**Gallus gallus COL4A2, Collagen IV NC1 domain-containing protein**

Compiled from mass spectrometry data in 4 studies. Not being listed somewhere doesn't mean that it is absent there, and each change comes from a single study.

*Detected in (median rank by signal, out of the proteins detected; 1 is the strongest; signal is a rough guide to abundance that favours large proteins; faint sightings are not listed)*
- liver | rank 1000 of 5300 (1 study)
- bursa of Fabricius (Gallus gallus with Reticuloendotheliosis virus) | rank 1600 of 5600 (1 study)

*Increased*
- chondrogenic micromass cultures from chicken embryonic limb bud chondroprogenitor cells; day 6 vs day 1 of chondrogenic culture: 1.8× (n=3)

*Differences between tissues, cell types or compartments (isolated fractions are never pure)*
- Gallus gallus embryo cells; migrasomes (collagen) vs cell body: 2.4× higher (n=3)
- Gallus gallus embryo cells; migrasomes (trypsin) vs cell body: 2.2× higher (n=2)